GalCer 18:1;O2/26:0

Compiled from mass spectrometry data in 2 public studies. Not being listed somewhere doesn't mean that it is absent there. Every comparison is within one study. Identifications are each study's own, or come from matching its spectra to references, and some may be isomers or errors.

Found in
- liver (Homo sapiens)	1 study
- blood plasma (Homo sapiens)	1 study
- urine (Homo sapiens)	1 study
- cortical neurons (Mus musculus)	1 study